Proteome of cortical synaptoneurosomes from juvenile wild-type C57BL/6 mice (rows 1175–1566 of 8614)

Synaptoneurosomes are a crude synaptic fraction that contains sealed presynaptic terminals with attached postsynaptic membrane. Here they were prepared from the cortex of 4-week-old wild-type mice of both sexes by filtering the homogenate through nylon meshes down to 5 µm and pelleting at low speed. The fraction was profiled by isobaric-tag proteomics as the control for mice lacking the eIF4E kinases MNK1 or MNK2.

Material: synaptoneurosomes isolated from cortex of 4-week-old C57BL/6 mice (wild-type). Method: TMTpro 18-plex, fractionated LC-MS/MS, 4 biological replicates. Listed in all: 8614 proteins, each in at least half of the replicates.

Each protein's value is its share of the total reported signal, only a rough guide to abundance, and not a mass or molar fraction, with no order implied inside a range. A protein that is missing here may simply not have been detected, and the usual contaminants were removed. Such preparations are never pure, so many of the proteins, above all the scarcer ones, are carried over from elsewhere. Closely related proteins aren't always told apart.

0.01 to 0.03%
- Abcb1a (ATP-dependent translocase ABCB1)
- Abce1 (ATP-binding cassette sub-family E member 1)
- Abhd16a (Phosphatidylserine lipase ABHD16A)
- Ablim2 (Actin-binding LIM protein 2)
- Acat2 (Acetyl-CoA acetyltransferase, cytosolic)
- Acin1 (Apoptotic chromatin condensation inducer in the nucleus)
- Acox1 (Peroxisomal acyl-coenzyme A oxidase 1)
- Acsl4 (Long-chain-fatty-acid--CoA ligase 4)
- Actr3b (Actin-related protein 3B)
- Adgrb2 (Adhesion G protein-coupled receptor B2)
- Adsl (Adenylosuccinate lyase)
- Agpat3 (1-acyl-sn-glycerol-3-phosphate acyltransferase gamma)
- Agrn (Agrin)
- Ahsa1 (Activator of 90 kDa heat shock protein ATPase homolog 1)
- Ak1 (Adenylate kinase isoenzyme 1)
- Ak5 (Adenylate kinase isoenzyme 5)
- Akr1b1 (Aldo-keto reductase family 1 member B1)
- Aldh1l2 (Mitochondrial 10-formyltetrahydrofolate dehydrogenase)
- Aldh4a1 (Delta-1-pyrroline-5-carboxylate dehydrogenase, mitochondrial)
- Alg2 (Alpha-1,3/1,6-mannosyltransferase ALG2)
- Ampd3 (AMP deaminase 3)
- Anxa2 (Annexin A2)
- Apmap (Adipocyte plasma membrane-associated protein)
- App (Amyloid-beta precursor protein)
- Appl2 (DCC-interacting protein 13-beta)
- Arf6 (ADP-ribosylation factor 6)
- Arhgap23 (Rho GTPase-activating protein 23)
- Arhgef12 (Rho guanine nucleotide exchange factor 12)
- Arl6ip5 (PRA1 family protein 3)
- Arl8b (ADP-ribosylation factor-like protein 8B)
- Arrb1 (Beta-arrestin-1)
- Asap2 (ArfGAP with SH3 domain, ankyrin repeat and PH domain 2)
- Asl (Argininosuccinate lyase)
- Ass1 (Argininosuccinate synthase)
- Atat1 (Alpha-tubulin N-acetyltransferase 1)
- Atg7 (Ubiquitin-like modifier-activating enzyme ATG7)
- Atic (Bifunctional purine biosynthesis protein ATIC)
- Atp13a1 (Endoplasmic reticulum transmembrane helix translocase)
- Atp5mk (ATP synthase F(0) complex subunit k, mitochondrial)
- Atp6v1g2 (V-type proton ATPase subunit G 2)
- Atp8a2 (Phospholipid-transporting ATPase IB)
- Atp9a (Phospholipid-transporting ATPase)
- Atrx (Transcriptional regulator ATRX)
- Auh (Methylglutaconyl-CoA hydratase, mitochondrial)
- Avl9 (Late secretory pathway protein AVL9 homolog)
- Bag6 (Large proline-rich protein BAG6)
- Bcap31 (B-cell receptor-associated protein 31)
- Bcat1 (Branched-chain-amino-acid aminotransferase, cytosolic)
- Brsk2 (Serine/threonine-protein kinase BRSK2)
- Bsg (Basigin)
- Btbd8 (BTB/POZ domain-containing protein 8)
- C2cd5 (C2 domain-containing protein 5)
- Cab39 (Calcium-binding protein 39)
- Cacna1c (Voltage-dependent L-type calcium channel subunit alpha-1C)
- Cacng2 (Voltage-dependent calcium channel gamma-2 subunit)
- Cadm4 (Cell adhesion molecule 4)
- Camk1d (Calcium/calmodulin-dependent protein kinase type 1D)
- Camkk2 (Calcium/calmodulin-dependent protein kinase kinase 2)
- Carmil1 (F-actin-uncapping protein LRRC16A)
- Cars1 (Cysteine--tRNA ligase, cytoplasmic)
- Cat (Catalase)
- Celf2 (CUGBP, Elav-like family member 2)
- Cenpv (Centromere protein V)
- Chchd6 (MICOS complex subunit Mic25)
- Chgb (Secretogranin-1)
- Ckap4 (Cytoskeleton-associated protein 4)
- Clint1 (Clathrin interactor 1)
- Cltb (Clathrin light chain B)
- Clu (Clusterin)
- Cmpk2 (UMP-CMP kinase 2, mitochondrial)
- Cnnm1 (Metal transporter)
- Cops2 (COP9 signalosome complex subunit 2)
- Cops5 (COP9 signalosome complex subunit 5)
- Coro7 (Coronin-7)
- Cpne2 (Copine-2)
- Cpne4 (Copine-4)
- Cpt1a (Carnitine O-palmitoyltransferase 1, liver isoform)
- Csmd2 (CUB and Sushi multiple domains 2)
- Csnk1d (Casein kinase I isoform delta)
- Csnk1g3 (Casein kinase I isoform gamma-3)
- Csnk2a2 (Casein kinase II subunit alpha')
- Cspg4 (Chondroitin sulfate proteoglycan 4)
- Ctsd (Cathepsin D)
- Cyfip1 (Cytoplasmic FMR1-interacting protein 1)
- Cyth2 (Cytohesin-2)
- Daam2 (Disheveled-associated activator of morphogenesis 2)
- Dbnl (Drebrin-like protein)
- Dbt (Lipoamide acyltransferase component of branched-chain alpha-keto acid dehydrogenase complex, mitochondrial)
- Dclk2 (Serine/threonine-protein kinase DCLK2)
- Dgkh (Diacylglycerol kinase eta)
- Dip2a (Disco-interacting protein 2 homolog A)
- Dtna (Dystrobrevin)
- Dync1i1 (Cytoplasmic dynein 1 intermediate chain 1)
- Dynll2 (Dynein light chain 2, cytoplasmic)
- Dynlrb1 (Dynein light chain roadblock-type 1)
- Efr3a (Protein EFR3 homolog A)
- Eif2s1 (Eukaryotic translation initiation factor 2 subunit 1)
- Eif3b (Eukaryotic translation initiation factor 3 subunit B)
- Eif3l (Eukaryotic translation initiation factor 3 subunit L)
- Eif4a1 (Eukaryotic initiation factor 4A-I)
- Eif5 (Eukaryotic translation initiation factor 5)
- Elp1 (Elongator complex protein 1)
- Epb41 (Protein 4.1)
- Ephx2 (Bifunctional epoxide hydrolase 2)
- Epn2 (Epsin-2)
- Eps15 (Epidermal growth factor receptor substrate 15)
- Erlin2 (Erlin-2)
- Ermn (Ermin)
- Evi5l (Ecotropic viral integration site 5 like)
- Evl (Ena/VASP-like protein)
- Fam171a2 (Protein FAM171A2)
- Fdxr (NADPH:adrenodoxin oxidoreductase, mitochondrial)
- Fech (Ferrochelatase, mitochondrial)
- Fkbp4 (Peptidyl-prolyl cis-trans isomerase FKBP4)
- Flii (Protein flightless-1 homolog)
- Fnbp1 (Formin-binding protein 1)
- Fnbp1l (Formin-binding protein 1-like)
- Fsd1 (Fibronectin type III and SPRY domain-containing protein 1)
- Fxr1 (RNA-binding protein FXR1)
- Gabrb2 (Gamma-aminobutyric acid receptor subunit beta-2)
- Gars1 (Glycine--tRNA ligase)
- Gart (Trifunctional purine biosynthetic protein adenosine-3)
- Gclc (Glutamate--cysteine ligase catalytic subunit)
- Get3 (ATPase GET3)
- Gfm1 (Elongation factor G, mitochondrial)
- Ggt7 (Glutathione hydrolase 7)
- Gja1 (Gap junction alpha-1 protein)
- Gna11 (Guanine nucleotide-binding protein subunit alpha-11)
- Gnal (Guanine nucleotide-binding protein G(olf) subunit alpha)
- Gnas (Guanine nucleotide-binding protein G(s) subunit alpha isoforms short)
- Gnb5 (Guanine nucleotide-binding protein subunit beta-5)
- Golga3 (Golgin subfamily A member 3)
- Gpc1 (Glypican-1)
- Gpc4 (Glypican-4)
- Gpm6a (Neuronal membrane glycoprotein M6-a)
- Gps1 (COP9 signalosome complex subunit 1)
- Grb2 (Growth factor receptor-bound protein 2)
- Gria3 (Glutamate receptor)
- Gss (Glutathione synthetase)
- H1-5 (Histone H1.5)
- Hapln1 (Hyaluronan and proteoglycan link protein 1)
- Hectd1 (E3 ubiquitin-protein ligase HECTD1)
- Hecw2 (E3 ubiquitin-protein ligase HECW2)
- Hibadh (3-hydroxyisobutyrate dehydrogenase, mitochondrial)
- Hmgcl (Hydroxymethylglutaryl-CoA lyase, mitochondrial)
- Hnrnpdl (Heterogeneous nuclear ribonucleoprotein D-like)
- Hnrnph2 (Heterogeneous nuclear ribonucleoprotein H2)
- Homer2 (Homer protein homolog 2)
- Hras (GTPase HRas)
- Hsd17b10 (3-hydroxyacyl-CoA dehydrogenase type-2)
- Hsdl2 (Hydroxysteroid dehydrogenase-like protein 2)
- Hspa1a/Hspa1b (Heat shock 70 kDa protein 1A)
- Igsf8 (Immunoglobulin superfamily member 8)
- Ildr2 (Immunoglobulin-like domain-containing receptor 2)
- Inf2 (Inverted formin-2)
- Iscu (Iron-sulfur cluster assembly enzyme ISCU)
- Jcad (Junctional cadherin 5-associated protein)
- Kcna1 (Potassium voltage-gated channel subfamily A member 1)
- Kcna4 (Potassium voltage-gated channel subfamily A member 4)
- Kgd4 (Alpha-ketoglutarate dehydrogenase component 4)
- Kiaa0513 (Uncharacterized protein KIAA0513)
- Kiaa1549 (UPF0606 protein KIAA1549)
- Kif3a (Kinesin-like protein KIF3A)
- Kif3b (Kinesin-like protein KIF3B)
- Kif5a (Kinesin heavy chain isoform 5A)
- Kifbp (KIF-binding protein)
- Klc2 (Kinesin light chain 2)
- Lamb2 (Laminin subunit beta-2)
- Larp1 (La-related protein 1)
- Limch1 (LIM and calponin homology domains-containing protein 1)
- Lnpk (Endoplasmic reticulum junction formation protein lunapark)
- Lrba (Lipopolysaccharide-responsive and beige-like anchor protein)
- Lrpap1 (Alpha-2-macroglobulin receptor-associated protein)
- Luzp1 (Leucine zipper protein 1)
- Lyst (Lysosomal-trafficking regulator)
- Magi3 (Membrane-associated guanylate kinase, WW and PDZ domain-containing protein 3)
- Map1lc3a (Microtubule-associated protein 1 light chain 3 alpha)
- Map7d1 (MAP7 domain-containing protein 1)
- Map7d2 (MAP7 domain-containing protein 2)
- Mapk3 (Mitogen-activated protein kinase 3)
- Mapre1 (Microtubule-associated protein RP/EB family member 1)
- Mapre3 (Microtubule-associated protein RP/EB family member 3)
- Marcks (Myristoylated alanine-rich C-kinase substrate)
- Mars1 (Methionine--tRNA ligase, cytoplasmic)
- Mast1 (Microtubule-associated serine/threonine-protein kinase 1)
- Mccc1 (Methylcrotonoyl-CoA carboxylase subunit alpha, mitochondrial)
- Mccc2 (Methylcrotonoyl-CoA carboxylase beta chain, mitochondrial)
- Me2 (NAD-dependent malic enzyme, mitochondrial)
- Mff (Mitochondrial fission factor)
- Mif (Macrophage migration inhibitory factor)
- Mpp3 (MAGUK p55 subfamily member 3)
- Mrps22 (Small ribosomal subunit protein mS22)
- Mrtfb (Myocardin-related transcription factor B)
- Mtarc2 (Mitochondrial amidoxime reducing component 2)
- Mtmr1 (Phosphatidylinositol-3-phosphate phosphatase MTMR1)
- Myh11 (Myosin-11)
- Myl12b (Myosin regulatory light chain 12B)
- Nap1l4 (Nucleosome assembly protein 1-like 4)
- Nav3 (Neuron navigator 3)
- Naxe (NAD(P)H-hydrate epimerase)
- Ncan (Neurocan core protein)
- Ndufa5 (NADH dehydrogenase [ubiquinone] 1 alpha subcomplex subunit 5)
- Ndufa7 (NADH dehydrogenase [ubiquinone] 1 alpha subcomplex subunit 7)
- Ndufa8 (NADH dehydrogenase [ubiquinone] 1 alpha subcomplex subunit 8)
- Ndufb11 (NADH dehydrogenase [ubiquinone] 1 beta subcomplex subunit 11, mitochondrial)
- Ndufb5 (NADH dehydrogenase [ubiquinone] 1 beta subcomplex subunit 5, mitochondrial)
- Ndufb6 (NADH dehydrogenase [ubiquinone] 1 beta subcomplex subunit 6)
- Ndufb9 (NADH dehydrogenase [ubiquinone] 1 beta subcomplex subunit 9)
- Ndufs3 (NADH dehydrogenase [ubiquinone] iron-sulfur protein 3, mitochondrial)
- Necap1 (Adaptin ear-binding coat-associated protein 1)
- Nedd4 (E3 ubiquitin-protein ligase NEDD4)
- Nedd8 (Ubiquitin-like protein NEDD8)
- Nfs1 (Cysteine desulfurase)
- Nlgn2 (Neuroligin-2)
- Nono (Non-POU domain-containing octamer-binding protein)
- Nop56 (Nucleolar protein 56)
- Nptx1 (Neuronal pentraxin-1)
- Nptxr (Neuronal pentraxin receptor)
- Nrdc (Nardilysin)
- Nrgn (Neurogranin)
- Ntrk2 (BDNF/NT-3 growth factors receptor)
- Numbl (Numb-like protein)
- Nup205 (Nucleoporin 205)
- Nup210 (Nuclear pore membrane glycoprotein 210)
- Nup98 (Nuclear pore complex protein Nup98-Nup96)
- Ociad1 (OCIA domain-containing protein 1)
- Ocrl (Inositol polyphosphate 5-phosphatase OCRL)
- Oplah (5-oxoprolinase)
- Osbpl6 (Oxysterol-binding protein-related protein 6)
- Otub1 (Ubiquitin thioesterase OTUB1)
- Pa2g4 (Proliferation-associated protein 2G4)
- Padi2 (Protein-arginine deiminase type-2)
- Pak2 (Serine/threonine-protein kinase PAK 2)
- Pbrm1 (Protein polybromo-1)
- Pcbp2 (Poly(rC)-binding protein 2)
- Pcdh10 (OL-protocadherin isoform)
- Pcdh7 (Protocadherin 7)
- Pdcd6 (Programmed cell death protein 6)
- Pdpk1 (3-phosphoinositide-dependent protein kinase 1)
- Pdzd8 (PDZ domain-containing protein 8)
- Pgp (Glycerol-3-phosphate phosphatase)
- Pik3c3 (Phosphatidylinositol 3-kinase catalytic subunit type 3)
- Pik3r1 (Phosphatidylinositol 3-kinase regulatory subunit alpha)
- Pin1 (Peptidyl-prolyl cis-trans isomerase NIMA-interacting 1)
- Pip4k2b (Phosphatidylinositol 5-phosphate 4-kinase type-2 beta)
- Pip4k2c (Phosphatidylinositol 5-phosphate 4-kinase type-2 gamma)
- Pitpnc1 (Cytoplasmic phosphatidylinositol transfer protein 1)
- Pitpnm1 (Membrane-associated phosphatidylinositol transfer protein 1)
- Plaa (Phospholipase A-2-activating protein)
- Plcb4 (Phosphoinositide phospholipase C)
- Plcd1 (1-phosphatidylinositol 4,5-bisphosphate phosphodiesterase delta-1)
- Pmpcb (Mitochondrial-processing peptidase subunit beta)
- Pnpt1 (Polyribonucleotide nucleotidyltransferase 1, mitochondrial)
- Ppm1e (Protein phosphatase 1E)
- Ppme1 (Protein phosphatase methylesterase 1)
- Ppp1r7 (Protein phosphatase 1 regulatory subunit 7)
- Ppp3cb (Serine/threonine-protein phosphatase 2B catalytic subunit beta isoform)
- Ppp6c (Serine/threonine-protein phosphatase 6 catalytic subunit)
- Prepl (Prolyl endopeptidase-like)
- Prkacb (cAMP-dependent protein kinase catalytic subunit beta)
- Prkcd (Protein kinase C delta type)
- Prodh (Proline dehydrogenase 1, mitochondrial)
- Prrc2a (Protein PRRC2A)
- Prrt3 (Proline-rich transmembrane protein 3)
- Prxl2a (Peroxiredoxin-like 2A)
- Psat1 (Phosphoserine aminotransferase)
- Psd (PH and SEC7 domain-containing protein 1)
- Psma1 (Proteasome subunit alpha type-1)
- Psma5 (Proteasome subunit alpha type-5)
- Psmb3 (Proteasome subunit beta type-3)
- Psmb4 (Proteasome subunit beta type-4)
- Psmc6 (26S proteasome regulatory subunit 10B)
- Psmd13 (26S proteasome non-ATPase regulatory subunit 13)
- Psmd6 (26S proteasome non-ATPase regulatory subunit 6)
- Ptk2 (Focal adhesion kinase 1)
- Ptprf (Receptor-type tyrosine-protein phosphatase F)
- Rab11fip5 (Rab11 family-interacting protein 5)
- Rab35 (Ras-related protein Rab-35)
- Rab3b (Ras-related protein Rab-3B)
- Rab5c (Ras-related protein Rab-5C)
- Rabgap1 (Rab GTPase-activating protein 1)
- Rabggta (Geranylgeranyl transferase type-2 subunit alpha)
- Rabl6 (Rab-like protein 6)
- Rap1gap2 (Rap1 GTPase-activating protein 2)
- Rap2a (Ras-related protein Rap-2a)
- Raph1 (Ras association (RalGDS/AF-6) and pleckstrin homology domains 1)
- Rars1 (Arginine--tRNA ligase, cytoplasmic)
- Rasgrf2 (Ras-specific guanine nucleotide-releasing factor 2)
- Rasgrp1 (RAS guanyl-releasing protein 1)
- Rcn2 (Reticulocalbin-2)
- Rdx (Radixin)
- Reep2 (Receptor expression-enhancing protein 2)
- Rgs7 (Regulator of G protein signaling 7)
- Rheb (GTP-binding protein Rheb)
- Rhoa (Transforming protein RhoA)
- Rhob (Rho-related GTP-binding protein RhoB)
- Rims2 (Regulating synaptic membrane exocytosis protein 2)
- Rmdn3 (Regulator of microtubule dynamics protein 3)
- Rnf214 (RING finger protein 214)
- Rpl10a (Ribosomal protein)
- Rpl5 (Large ribosomal subunit protein uL18)
- Rpn2 (Dolichyl-diphosphooligosaccharide--protein glycosyltransferase subunit 2)
- Rps3a (Small ribosomal subunit protein eS1)
- Rps6ka2 (Ribosomal protein S6 kinase alpha-2)
- Rps9 (Small ribosomal subunit protein uS4)
- Rptor (Regulatory-associated protein of mTOR)
- Ruvbl1 (RuvB-like 1)
- Ruvbl2 (RuvB-like 2)
- Sarm1 (NAD(+) hydrolase SARM1)
- Scfd1 (Sec1 family domain-containing protein 1)
- Scn1a (Sodium channel protein type 1 subunit alpha)
- Scyl2 (SCY1-like protein 2)
- Septin4 (Septin-4)
- Septin6 (Septin-6)
- Serbp1 (SERPINE1 mRNA-binding protein 1)
- Sfxn1 (Sideroflexin-1)
- Sfxn5 (Sideroflexin-5)
- Sgsm1 (Small G protein signaling modulator 1)
- Sh3bgrl3 (SH3 domain-binding glutamic acid-rich-like protein 3)
- Sh3glb2 (Endophilin-B2)
- Shc3 (SHC-transforming protein 3)
- Shmt2 (Serine hydroxymethyltransferase, mitochondrial)
- Shroom2 (Protein Shroom2)
- Sik3 (Serine/threonine-protein kinase SIK3)
- Sipa1l3 (Signal-induced proliferation-associated 1-like protein 3)
- Slc12a6 (Solute carrier family 12 member 6)
- Slc25a25 (Mitochondrial adenyl nucleotide antiporter SLC25A25)
- Slc32a1 (Vesicular inhibitory amino acid transporter)
- Slc39a10 (Zinc transporter ZIP10)
- Slc6a11 (Sodium- and chloride-dependent GABA transporter 3)
- Smap1 (Stromal membrane-associated protein 1)
- Smc3 (Structural maintenance of chromosomes protein 3)
- Smpd3 (Sphingomyelin phosphodiesterase 3)
- Snx2 (Sorting nexin-2)
- Snx5 (Sorting nexin-5)
- Son (Protein SON)
- Sos1 (Son of sevenless homolog 1)
- Spag9 (C-Jun-amino-terminal kinase-interacting protein 4)
- Specc1 (Cytospin-B)
- Sphkap (A-kinase anchor protein SPHKAP)
- Spta1 (Spectrin alpha chain, erythrocytic 1)
- Src (Proto-oncogene tyrosine-protein kinase Src)
- Srm (Spermidine synthase)
- Srr (Serine racemase)
- Ssb (Lupus La protein homolog)
- Stam (Signal transducing adapter molecule 1)
- Stmn1 (Stathmin)
- Strap (Serine-threonine kinase receptor-associated protein)
- Strip1 (Striatin-interacting protein 1)
- Sugt1 (Protein SGT1 homolog)
- Syncrip (Heterogeneous nuclear ribonucleoprotein Q)
- Synrg (Synergin gamma)
- Tars1 (Threonine--tRNA ligase 1, cytoplasmic)
- Tfam (Transcription factor A, mitochondrial)
- Thsd7a (Thrombospondin type-1 domain-containing protein 7A)
- Tmem65 (Transmembrane protein 65)
- Tmod1 (Tropomodulin-1)
- Tmpo (Lamina-associated polypeptide 2, isoforms beta/delta/epsilon/gamma)
- Tmsb4x (Thymosin beta-4)
- Tpt1 (Translationally-controlled tumor protein)
- Trappc10 (Trafficking protein particle complex subunit 10)
- Trappc9 (Trafficking protein particle complex subunit 9)
- Trim28 (Transcription intermediary factor 1-beta)
- Trim3 (Tripartite motif-containing protein 3)
- Trim9 (E3 ubiquitin-protein ligase TRIM9)
- Trpv2 (Transient receptor potential cation channel subfamily V member 2)
- Tsg101 (Tumor susceptibility gene 101 protein)
- Tuba4a (Tubulin alpha-4A chain)
- Tubb5 (Tubulin beta-5 chain)
- Twf1 (Twinfilin-1)
- Txn (Thioredoxin)
- Uba6 (Ubiquitin-like modifier-activating enzyme 6)
- Ubxn6 (UBX domain-containing protein 6)
- Uqcrb (Cytochrome b-c1 complex subunit 7)
- Usp15 (Ubiquitin carboxyl-terminal hydrolase 15)
- Usp24 (Ubiquitin carboxyl-terminal hydrolase 24)
- Utrn (Utrophin)
- Vac14 (Protein VAC14 homolog)
- Vat1l (Synaptic vesicle membrane protein VAT-1 homolog-like)
- Vps51 (Vacuolar protein sorting-associated protein 51 homolog)
- Vps53 (Vacuolar protein sorting-associated protein 53 homolog)
- Vps8 (Vacuolar protein sorting-associated protein 8 homolog)
- Vta1 (Vacuolar protein sorting-associated protein VTA1 homolog)
- Washc5 (WASH complex subunit 5)
- Wdr11 (WD repeat-containing protein 11)
- Wdr37 (WD repeat-containing protein 37)
- Wfs1 (Wolframin)
- Wipf2 (WAS/WASL-interacting protein family member 2)
- Wnk1 (Serine/threonine-protein kinase WNK1)
- Xpnpep1 (Xaa-Pro aminopeptidase 1)
- Ylpm1 (YLP motif-containing protein 1)
- Zfr (Zinc finger RNA-binding protein)